## Triticum aestivum Stress-response A/B barrel domain-containing protein (LOC123187065) [A0A3B6AQ47]

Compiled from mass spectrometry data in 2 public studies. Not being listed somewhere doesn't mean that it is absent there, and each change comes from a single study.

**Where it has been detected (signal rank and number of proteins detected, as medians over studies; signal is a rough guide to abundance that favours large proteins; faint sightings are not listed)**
  root — #1200 of 6100 (1 study)
  leaf — #1700 of 4100 (1 study)

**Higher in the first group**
  leaves of hydroponically grown wheat seedlings (cultivar Leningradskaya 6); drought (20% PEG-6000, 8 days) vs control: 1.8-fold (n=3)